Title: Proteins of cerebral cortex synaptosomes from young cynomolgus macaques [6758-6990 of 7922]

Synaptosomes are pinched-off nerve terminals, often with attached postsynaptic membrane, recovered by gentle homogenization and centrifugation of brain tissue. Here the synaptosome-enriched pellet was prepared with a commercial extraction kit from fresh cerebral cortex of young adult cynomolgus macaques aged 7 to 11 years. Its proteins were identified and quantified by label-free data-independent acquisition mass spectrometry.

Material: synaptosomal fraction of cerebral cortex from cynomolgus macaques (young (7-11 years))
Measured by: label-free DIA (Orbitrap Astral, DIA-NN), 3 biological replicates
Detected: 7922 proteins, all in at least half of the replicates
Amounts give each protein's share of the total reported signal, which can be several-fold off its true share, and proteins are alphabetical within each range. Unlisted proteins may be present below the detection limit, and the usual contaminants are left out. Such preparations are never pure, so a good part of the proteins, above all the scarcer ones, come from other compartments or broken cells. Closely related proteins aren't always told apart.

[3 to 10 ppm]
{"id": "A0A2K5UTA8", "accession": "A0A2K5UTA8", "description": "Solute carrier family 25 member 36"}
{"id": "A0A2K5VEY5", "accession": "A0A2K5VEY5", "description": "Coiled-coil domain-containing protein 25"}
{"id": "A0A2K5WGY4", "accession": "A0A2K5WGY4", "description": "Obscurin-like protein 1"}
{"id": "A0A2K5WV24", "accession": "A0A2K5WV24", "description": "Interferon regulatory factor 2-binding protein 1/2-like C3HC4 zinc finger domain-containing protein"}
{"id": "A0A2K5X8I2", "accession": "A0A2K5X8I2", "description": "PHD-type domain-containing protein"}
{"id": "A0A7N9DDA6", "accession": "A0A7N9DDA6", "description": "Uncharacterized protein"}
{"id": "ARHGAP27", "accession": "A0A2K5U8K1", "description": "Rho GTPase activating protein 27"}
{"id": "ARHGEF37", "accession": "A0A2K5TRX1", "description": "Rho guanine nucleotide exchange factor 37"}
{"id": "ATG4D", "accession": "A0A2K5U2I9", "description": "Cysteine protease"}
{"id": "BCO2", "accession": "Q8HXG8", "description": "Carotenoid-cleaving dioxygenase, mitochondrial"}
{"id": "CAVIN2", "accession": "G7PL26", "description": "Caveolae associated protein 2"}
{"id": "CDH24", "accession": "A0A2K5TYV3", "description": "Cadherin 24"}
{"id": "CDK20", "accession": "A0A2K5VFY2", "description": "Cyclin-dependent kinase 20"}
{"id": "CEP85", "accession": "G8F385", "description": "Centrosomal protein 85"}
{"id": "CHD3", "accession": "A0A7N9DDN6", "description": "DNA helicase"}
{"id": "CHD5", "accession": "A0A2K5WDX2", "description": "DNA helicase"}
{"id": "CRABP2", "accession": "G7NV96", "description": "Cellular retinoic acid-binding protein 2"}
{"id": "DOCK5", "accession": "A0A2K5TVL2", "description": "Dedicator of cytokinesis 5"}
{"id": "DOK1", "accession": "A0A2K5VXX7", "description": "Docking protein 1"}
{"id": "E2F5", "accession": "A0A7N9IFD6", "description": "E2F transcription factor 5"}
{"id": "ELMOD2", "accession": "A0A7N9IA35", "description": "ELMO domain containing 2"}
{"id": "FEM1B", "accession": "A0A7N9CTZ4", "description": "Fem-1 homolog B"}
{"id": "GPATCH2", "accession": "A0A2K5X8M7", "description": "G-patch domain containing 2"}
{"id": "INKA2", "accession": "A0A2K5TR15", "description": "Inka box actin regulator 2"}
{"id": "INPP5E", "accession": "A0A2K5U0T2", "description": "Inositol polyphosphate-5-phosphatase E"}
{"id": "ITGA1", "accession": "A0A2K5WI48", "description": "Integrin subunit alpha 1"}
{"id": "KCNH7", "accession": "A0A2K5URQ5", "description": "Potassium voltage-gated channel subfamily H member 7"}
{"id": "MFAP1", "accession": "A0A2K5WX94", "description": "Microfibril associated protein 1"}
{"id": "MORC2", "accession": "G7PF78", "description": "MORC family CW-type zinc finger 2"}
{"id": "NECAB3", "accession": "A0A2K5VB47", "description": "N-terminal EF-hand calcium binding protein 3"}
{"id": "NFKB2", "accession": "A0A2K5UTZ1", "description": "Nuclear factor kappa B subunit 2"}
{"id": "NOP56", "accession": "Q95K50", "description": "Nucleolar protein 56"}
{"id": "NR2C2", "accession": "A0A7N9ICD9", "description": "Nuclear receptor subfamily 2 group C member 2"}
{"id": "PDIA5", "accession": "G7NYD1", "description": "Protein disulfide isomerase family A member 5"}
{"id": "PHIP", "accession": "A0A2K5WYF3", "description": "Pleckstrin homology domain interacting protein"}
{"id": "POLR2G", "accession": "A0A2K5U485", "description": "DNA-directed RNA polymerase subunit"}
{"id": "QPCTL", "accession": "Q4R942", "description": "Glutaminyl-peptide cyclotransferase-like protein"}
{"id": "RAPGEFL1", "accession": "A0A2K5TTG3", "description": "Rap guanine nucleotide exchange factor like 1"}
{"id": "RGS4", "accession": "Q4R525", "description": "Regulator of G-protein signaling 4"}
{"id": "RIMKLA", "accession": "A0A2K5VKU1", "description": "N-acetylaspartylglutamate synthase"}
{"id": "RPL19", "accession": "Q8HXN9", "description": "Large ribosomal subunit protein eL19"}
{"id": "SBNO1", "accession": "A0A2K5UZV1", "description": "Strawberry notch homolog 1"}
{"id": "SEMA3C", "accession": "A0A2K5X715", "description": "Semaphorin-3C"}
{"id": "SMAD5", "accession": "A0A2K5X3T2", "description": "Mothers against decapentaplegic homolog"}
{"id": "SMYD4", "accession": "A0A2K5V0Q9", "description": "SET and MYND domain-containing protein 4"}
{"id": "SYNC", "accession": "A0A2K5W0F1", "description": "Syncoilin, intermediate filament protein"}
{"id": "TBC1D32", "accession": "A0A7N9CME5", "description": "TBC1 domain family member 32"}
{"id": "TCF20", "accession": "A0A2K5WAI6", "description": "Transcription factor 20"}
{"id": "TFB2M", "accession": "A0A2K5U9W3", "description": "rRNA adenine N(6)-methyltransferase"}
{"id": "TMEM41B", "accession": "A0A2K5W756", "description": "Transmembrane protein 41B"}
{"id": "Tmem97", "accession": "Q4R8A8", "description": "Sigma intracellular receptor 2"}
{"id": "TSPO", "accession": "A0A2K5TLZ3", "description": "Translocator protein"}
{"id": "TTLL7", "accession": "G7NX26", "description": "Tubulin tyrosine ligase like 7"}
{"id": "UST", "accession": "A0A2K5WE35", "description": "Uronyl 2-sulfotransferase"}
{"id": "WWC2", "accession": "A0A2K5VVF0", "description": "WW and C2 domain containing 2"}
{"id": "XPO5", "accession": "A0A2K5WLU2", "description": "Exportin 5"}
{"id": "ZC3HC1", "accession": "A0A2K5UPX2", "description": "Zinc finger C3HC-type containing 1"}

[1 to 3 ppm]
{"gene": "A0A2K5TLE0", "accession": "A0A2K5TLE0", "description": "Importin subunit alpha"}
{"gene": "A0A2K5TMN3", "accession": "A0A2K5TMN3", "description": "FERM domain-containing protein"}
{"gene": "A0A2K5TUQ7", "accession": "A0A2K5TUQ7", "description": "SUZ RNA-binding domain-containing"}
{"gene": "A0A2K5U9A9", "accession": "A0A2K5U9A9", "description": "Uncharacterized protein"}
{"gene": "A0A2K5UQQ2", "accession": "A0A2K5UQQ2", "description": "Cadherin domain-containing protein"}
{"gene": "A0A2K5VCR2", "accession": "A0A2K5VCR2", "description": "Nucleolar protein 16"}
{"gene": "A0A2K5W0P5", "accession": "A0A2K5W0P5", "description": "non-specific serine/threonine protein kinase"}
{"gene": "A0A2K5WQD0", "accession": "A0A2K5WQD0", "description": "AB hydrolase-1 domain-containing protein"}
{"gene": "A0A2K5X5T5", "accession": "A0A2K5X5T5", "description": "Rab-GAP TBC domain-containing protein"}
{"gene": "A0A7N9CK21", "accession": "A0A7N9CK21", "description": "ASCH domain-containing protein"}
{"gene": "A0A7N9IDN1", "accession": "A0A7N9IDN1", "description": "Uncharacterized protein"}
{"gene": "ABCC2", "accession": "A0A7N9D0W1", "description": "ABC-type glutathione-S-conjugate transporter"}
{"gene": "ACTR5", "accession": "A0A2K5TWE1", "description": "Actin-related protein 5"}
{"gene": "ALOX5", "accession": "A0A7N9DE56", "description": "Arachidonate 5-lipoxygenase"}
{"gene": "APAF1", "accession": "A0A2K5X3C3", "description": "Apoptotic protease-activating factor 1"}
{"gene": "ARAF", "accession": "A0A2K5UUE0", "description": "non-specific serine/threonine protein kinase"}
{"gene": "ARL9", "accession": "A0A2K5X4B6", "description": "ADP ribosylation factor like GTPase 9"}
{"gene": "ARSG", "accession": "A0A2K5UHF4", "description": "Arylsulfatase G"}
{"gene": "ARSK", "accession": "A0A2K5V9L1", "description": "Arylsulfatase K"}
{"gene": "ASCC1", "accession": "A0A7N9D0N4", "description": "Activating signal cointegrator 1 complex subunit 1"}
{"gene": "ATXN1L", "accession": "A0A2K5UMV8", "description": "Ataxin 1 like"}
{"gene": "B4GALT5", "accession": "A0A2K5U705", "description": "Beta-1,4-galactosyltransferase"}
{"gene": "B4GALT7", "accession": "A0A2K5U1W5", "description": "Beta-1,4-galactosyltransferase"}
{"gene": "C10orf88", "accession": "A0A7N9CJZ8", "description": "Chromosome 10 open reading frame 88"}
{"gene": "C1GALT1", "accession": "A0A7N9CVW8", "description": "Glycoprotein-N-acetylgalactosamine 3-beta-galactosyltransferase 1"}
{"gene": "C3orf33", "accession": "A0A2K5UBX3", "description": "Chromosome 3 open reading frame 33"}
{"gene": "CARTPT", "accession": "G7P7P4", "description": "Cocaine- and amphetamine-regulated transcript protein"}
{"gene": "CD276", "accession": "A0A7N9CYV2", "description": "CD276 molecule"}
{"gene": "CD48", "accession": "A0A2K5VXS2", "description": "CD48 molecule"}
{"gene": "CDKN2AIP", "accession": "A0A2K5WS22", "description": "CDKN2A interacting protein"}
{"gene": "CEP120", "accession": "G7P852", "description": "Centrosomal protein 120"}
{"gene": "CHPF", "accession": "A0A2K5WWF1", "description": "Hexosyltransferase"}
{"gene": "CHST2", "accession": "A0A2K5UN89", "description": "Carbohydrate sulfotransferase 2"}
{"gene": "CLDN10", "accession": "A0A2K5UHD7", "description": "Claudin"}
{"gene": "CLMP", "accession": "A0A2K5VYH3", "description": "CXADR like membrane protein"}
{"gene": "CNDP1", "accession": "A0A2K5W2T5", "description": "Carnosine dipeptidase 1"}
{"gene": "COL23A1", "accession": "A0A7N9CU46", "description": "Collagen type XXIII alpha 1 chain"}
{"gene": "CXXC5", "accession": "G7P8F7", "description": "CXXC-type zinc finger protein 5"}
{"gene": "DENND5A", "accession": "A0A2K5X0J5", "description": "DENN domain containing 5A"}
{"gene": "DIDO1", "accession": "A0A2K5TSS9", "description": "Death inducer-obliterator 1"}
{"gene": "DIPK1A", "accession": "A0A7N9D9K1", "description": "Divergent protein kinase domain 1A"}
{"gene": "DIPK1B", "accession": "A0A2K5U3Y4", "description": "Divergent protein kinase domain 1B"}
{"gene": "DNAJC18", "accession": "Q95KD5", "description": "DnaJ homolog subfamily C member 18"}
{"gene": "DNAJC28", "accession": "A0A2K5UNL5", "description": "DnaJ heat shock protein family (Hsp40) member C28"}
{"gene": "DOP1B", "accession": "A0A2K5TX80", "description": "DOP1 leucine zipper like protein B"}
{"gene": "EDNRB", "accession": "A0A7N9CAP7", "description": "Endothelin receptor type B"}
{"gene": "EFS", "accession": "A0A7N9D1U2", "description": "Embryonal Fyn-associated substrate"}
{"gene": "ELK1", "accession": "A0A2K5WYP1", "description": "ETS transcription factor ELK1"}
{"gene": "EMILIN1", "accession": "A0A2K5UM70", "description": "Elastin microfibril interfacer 1"}
{"gene": "ENPEP", "accession": "G7P639", "description": "Aminopeptidase"}
{"gene": "EPB41L5", "accession": "A0A2K5X7A5", "description": "Band 4.1-like protein 5"}
{"gene": "EXOSC5", "accession": "A0A2K5X5R2", "description": "Exosome component 5"}
{"gene": "EXOSC8", "accession": "A0A2K5UL24", "description": "Ribosomal RNA-processing protein 43"}
{"gene": "FAM13A", "accession": "A0A2K5V749", "description": "Family with sequence similarity 13 member A"}
{"gene": "FAM219A", "accession": "Q9BGQ5", "description": "Protein FAM219A"}
{"gene": "FBLN7", "accession": "A0A2K5UGC9", "description": "Fibulin 7"}
{"gene": "FBXL17", "accession": "A0A2K5U435", "description": "F-box and leucine rich repeat protein 17"}
{"gene": "FES", "accession": "A0A2K5VV58", "description": "Tyrosine-protein kinase"}
{"gene": "FEZ2", "accession": "A0A2K5UG68", "description": "Fasciculation and elongation protein zeta 2"}
{"gene": "FLT3", "accession": "A0A2K5VQ48", "description": "receptor protein-tyrosine kinase"}
{"gene": "FZD1", "accession": "A0A7N9CRP1", "description": "Frizzled-1"}
{"gene": "G7NV61", "accession": "G7NV61", "description": "Ephrin-A1"}
{"gene": "GAS2L1", "accession": "A0A2K5WP25", "description": "Growth arrest specific 2 like 1"}
{"gene": "GPN3", "accession": "A0A2K5W7R7", "description": "GPN-loop GTPase 3"}
{"gene": "GPR137C", "accession": "A0A2K5U3C8", "description": "G protein-coupled receptor 137C"}
{"gene": "GPRIN2", "accession": "A0A2K5UBE2", "description": "G protein regulated inducer of neurite outgrowth 2"}
{"gene": "GTF3C5", "accession": "A0A2K5VX59", "description": "General transcription factor IIIC subunit 5"}
{"gene": "H2AZ2", "accession": "A0A7N9CJS6", "description": "Histone H2A"}
{"gene": "HDAC3", "accession": "A0A2K5U0C9", "description": "Histone deacetylase 3"}
{"gene": "HERC3", "accession": "G7P5W8", "description": "HECT and RLD domain containing E3 ubiquitin protein ligase 3"}
{"gene": "HK2", "accession": "A0A2K5V9E3", "description": "Hexokinase-2"}
{"gene": "HMGCR", "accession": "A0A2K5U695", "description": "3-hydroxy-3-methylglutaryl coenzyme A reductase"}
{"gene": "HSPBAP1", "accession": "A0A2K5WQH4", "description": "HSPB1 associated protein 1"}
{"gene": "IFI30", "accession": "A0A2K5WH71", "description": "Gamma-interferon-inducible lysosomal thiol reductase"}
{"gene": "IFT88", "accession": "A0A2K5W197", "description": "Intraflagellar transport 88"}
{"gene": "IL34", "accession": "G7Q1L3", "description": "Interleukin 34"}
{"gene": "IRF9", "accession": "A0A2K5U899", "description": "Interferon regulatory factor 9"}
{"gene": "ITPR2", "accession": "A0A2K5VAE8", "description": "Inositol 1,4,5-trisphosphate receptor"}
{"gene": "JAG1", "accession": "A0A2K5V7D6", "description": "Delta-like protein"}
{"gene": "JMY", "accession": "A0A2K5VQ04", "description": "Junction mediating and regulatory protein, p53 cofactor"}
{"gene": "KCNH5", "accession": "G7PAH7", "description": "Potassium voltage-gated channel subfamily H member 5"}
{"gene": "KCNK4", "accession": "A0A7N9DHA2", "description": "Potassium two pore domain channel subfamily K member 4"}
{"gene": "KDM3B", "accession": "A0A2K5WEG0", "description": "Lysine-specific demethylase"}
{"gene": "KLHL36", "accession": "A0A2K5VUK0", "description": "Kelch-like protein 36"}
{"gene": "KLHL4", "accession": "G7Q364", "description": "Kelch like family member 4"}
{"gene": "KLHL9", "accession": "G7PS92", "description": "Kelch like family member 9"}
{"gene": "KTI12", "accession": "A0A7N9D478", "description": "Protein KTI12 homolog"}
{"gene": "LAMTOR5", "accession": "A0A2K5VZZ0", "description": "Ragulator complex protein LAMTOR5"}
{"gene": "LIPG", "accession": "G8F3E1", "description": "phospholipase A1"}
{"gene": "LPCAT2", "accession": "A0A2K5V131", "description": "Lysophosphatidylcholine acyltransferase 2"}
{"gene": "LRATD1", "accession": "A0A2K5UKX0", "description": "LRAT domain containing 1"}
{"gene": "LRRC45", "accession": "A0A2K5WSK1", "description": "Leucine rich repeat containing 45"}
{"gene": "LRRK2", "accession": "A0A2K5TQC3", "description": "non-specific serine/threonine protein kinase"}
{"gene": "LSP1", "accession": "A0A2K5WIC0", "description": "Lymphocyte specific protein 1"}
{"gene": "LTBP3", "accession": "A0A2K5WAA1", "description": "Latent transforming growth factor beta binding protein 3"}
{"gene": "MAPK7", "accession": "A0A2K5VW63", "description": "Mitogen-activated protein kinase"}
{"gene": "MCF2L2", "accession": "A0A2K5TPG4", "description": "MCF.2 cell line derived transforming sequence-like 2"}
{"gene": "MCMBP", "accession": "A0A2K5TLD0", "description": "Mini-chromosome maintenance complex-binding protein"}
{"gene": "MCUB", "accession": "A0A2K5UTL1", "description": "Calcium uniporter regulatory subunit MCUb"}
{"gene": "METTL15", "accession": "A0A7N9D1T7", "description": "Methyltransferase like 15"}
{"gene": "MMP16", "accession": "G7PC63", "description": "Matrix metallopeptidase 16"}
{"gene": "MTERF4", "accession": "A0A7N9I9G1", "description": "Mitochondrial transcription termination factor 4"}
{"gene": "NDFIP2", "accession": "A0A2K5WAN9", "description": "Nedd4 family interacting protein 2"}
{"gene": "NFKBIE", "accession": "A0A2K5WJN4", "description": "NFKB inhibitor epsilon"}
{"gene": "NFXL1", "accession": "A0A2K5WYX8", "description": "Nuclear transcription factor, X-box binding like 1"}
{"gene": "NID2", "accession": "A0A2K5TKF7", "description": "Nidogen 2"}
{"gene": "NSUN3", "accession": "A0A2K5WPT4", "description": "NOP2/Sun RNA methyltransferase 3"}
{"gene": "NT5DC2", "accession": "A0A2K5VC75", "description": "5'-nucleotidase domain containing 2"}
{"gene": "NUB1", "accession": "A0A2K5TPU4", "description": "Negative regulator of ubiquitin like proteins 1"}
{"gene": "NUDT17", "accession": "A0A7N9CE45", "description": "Nucleoside diphosphate-linked moiety X motif 17"}
{"gene": "NXPH1", "accession": "A0A2K5X3I2", "description": "Neurexophilin"}
{"gene": "NXPH3", "accession": "A0A7N9CFS9", "description": "Neurexophilin 3"}
{"gene": "PARG", "accession": "A0A2K5VGN9", "description": "poly(ADP-ribose) glycohydrolase"}
{"gene": "PCNX1", "accession": "A0A7N9IBD1", "description": "Pecanex-like protein"}
{"gene": "PEG3", "accession": "A0A7N9CU70", "description": "Paternally expressed 3"}
{"gene": "PEX3", "accession": "Q60HE1", "description": "Peroxisomal biogenesis factor 3"}
{"gene": "PHACTR4", "accession": "A0A7N9CN19", "description": "Phosphatase and actin regulator 4"}
{"gene": "PLOD3", "accession": "A0A2K5V7U6", "description": "procollagen-lysine 5-dioxygenase"}
{"gene": "PNMA8A", "accession": "A0A2K5UCS8", "description": "PNMA family member 8A"}
{"gene": "POLD2", "accession": "Q4R5Z1", "description": "DNA polymerase delta subunit 2"}
{"gene": "PPP1R37", "accession": "A0A2K5UZQ8", "description": "Protein phosphatase 1 regulatory subunit 37"}
{"gene": "PRKG2", "accession": "G7P527", "description": "cGMP-dependent protein kinase"}
{"gene": "RCBTB1", "accession": "G7PVF0", "description": "RCC1 and BTB domain containing protein 1"}
{"gene": "RDH12", "accession": "A0A2K5U8Z4", "description": "Retinol dehydrogenase 12"}
{"gene": "RFC5", "accession": "A0A2K5VKM6", "description": "Replication factor C subunit 5"}
{"gene": "RGS3", "accession": "A0A2K5WTX1", "description": "Regulator of G protein signaling 3"}
{"gene": "RNF121", "accession": "A0A2K5VDX7", "description": "Ring finger protein 121"}
{"gene": "RNF14", "accession": "A0A2K5X2R0", "description": "RBR-type E3 ubiquitin transferase"}
{"gene": "RNFT2", "accession": "A0A2K5V6X7", "description": "Ring finger protein, transmembrane 2"}
{"gene": "RNGTT", "accession": "A0A2K5USY0", "description": "mRNA-capping enzyme"}
{"gene": "SARAF", "accession": "A0A2K5WSC5", "description": "Store-operated calcium entry-associated regulatory factor"}
{"gene": "SEMA4B", "accession": "A0A2K5TRM4", "description": "Semaphorin 4B"}
{"gene": "SETD9", "accession": "G7P7J6", "description": "SET domain containing 9"}
{"gene": "SH3BP2", "accession": "A0A7N9D554", "description": "SH3 domain binding protein 2"}
{"gene": "SLC10A4", "accession": "A0A2K5TVS8", "description": "Solute carrier family 10 member 4"}
{"gene": "SLC25A16", "accession": "A0A7N9D438", "description": "Solute carrier family 25 member 16"}
{"gene": "SLC25A26", "accession": "G7NZA0", "description": "Mitochondrial S-adenosylmethionine carrier protein"}
{"gene": "SLC30A6", "accession": "A0A2K5W6M1", "description": "Solute carrier family 30 member 6"}
{"gene": "SLC35F3", "accession": "A0A2K5VUN8", "description": "Solute carrier family 35 member F3"}
{"gene": "SLC38A2", "accession": "A0A2K5TKU6", "description": "Sodium-coupled neutral amino acid symporter 2"}
{"gene": "SLC4A1", "accession": "A0A7N9CZE7", "description": "Anion exchange protein"}
{"gene": "SLC9A5", "accession": "A0A2K5UQC1", "description": "Sodium/hydrogen exchanger"}
{"gene": "SMARCA1", "accession": "A0A2K5VI90", "description": "SWI/SNF related, matrix associated, actin dependent regulator of chromatin, subfamily a, member 1"}
{"gene": "SNX14", "accession": "A0A2K5UFY4", "description": "Sorting nexin 14"}
{"gene": "SRRM1", "accession": "A0A2K5UL84", "description": "Serine and arginine repetitive matrix 1"}
{"gene": "SUN2", "accession": "A0A2K5UIF2", "description": "Sad1 and UNC84 domain containing 2"}
{"gene": "SYNPO2", "accession": "A0A2K5WIF0", "description": "Synaptopodin 2"}
{"gene": "TESK2", "accession": "A0A2K5TQD7", "description": "dual-specificity kinase"}
{"gene": "TMEFF1", "accession": "A0A2K5UDY6", "description": "Myb/SANT-like DNA-binding domain-containing protein 3"}
{"gene": "TMEFF2", "accession": "A0A2K5UWD7", "description": "Transmembrane protein with EGF like and two follistatin like domains 2"}
{"gene": "TMEM147", "accession": "A0A2K5WNQ9", "description": "BOS complex subunit TMEM147"}
{"gene": "TMEM223", "accession": "A0A2K5UNW5", "description": "Transmembrane protein 223"}
{"gene": "TMEM231", "accession": "A0A2K5WVY5", "description": "Transmembrane protein 231"}
{"gene": "TP53RK", "accession": "G7PG31", "description": "non-specific serine/threonine protein kinase"}
{"gene": "TPST2", "accession": "Q4R863", "description": "Protein-tyrosine sulfotransferase 2"}
{"gene": "TRA2A", "accession": "A0A7N9D9L8", "description": "Transformer 2 alpha homolog"}
{"gene": "TRIM44", "accession": "A0A7N9DF63", "description": "Tripartite motif-containing protein 44"}
{"gene": "TRIP4", "accession": "A0A2K5U6N3", "description": "Thyroid hormone receptor interactor 4"}
{"gene": "TRMT61B", "accession": "A0A2K5X542", "description": "tRNA (adenine(58)-N(1))-methyltransferase"}
{"gene": "TSR3", "accession": "A0A2K5UU05", "description": "18S rRNA aminocarboxypropyltransferase"}
{"gene": "TTC13", "accession": "A0A2K5WKX9", "description": "Tetratricopeptide repeat domain 13"}
{"gene": "TUBGCP5", "accession": "Q95K09", "description": "Gamma-tubulin complex component 5"}
{"gene": "TYSND1", "accession": "A0A2K5TQ20", "description": "Peroxisomal leader peptide-processing protease"}
{"gene": "UCK2", "accession": "A0A2K5V3M5", "description": "Uridine-cytidine kinase"}
{"gene": "ULK2", "accession": "A0A2K5U3T0", "description": "non-specific serine/threonine protein kinase"}
{"gene": "VIPR1", "accession": "A0A2K5VP53", "description": "Vasoactive intestinal peptide receptor 1"}
{"gene": "WDFY2", "accession": "A0A2K5W0S0", "description": "WD repeat and FYVE domain containing 2"}
{"gene": "WDR35", "accession": "A0A2K5WG69", "description": "WD repeat-containing protein 35"}
{"gene": "WDR53", "accession": "A0A2K5TQU5", "description": "WD repeat domain 53"}
{"gene": "YPEL5", "accession": "Q4R4Q6", "description": "Protein yippee-like 5"}
{"gene": "YTHDF1", "accession": "A0A2K5U357", "description": "YTH domain-containing family protein"}
{"gene": "ZC3H18", "accession": "G7PZY3", "description": "Zinc finger CCCH-type containing 18"}
{"gene": "ZC3H6", "accession": "A0A2K5W433", "description": "Zinc finger CCCH-type containing 6"}
{"gene": "ZDHHC6", "accession": "G7PDZ3", "description": "Palmitoyltransferase"}
{"gene": "ZNF385A", "accession": "A0A2K5VZ47", "description": "Zinc finger protein 385A"}
{"gene": "ZNF512B", "accession": "A0A7N9CJU0", "description": "Zinc finger protein 512B"}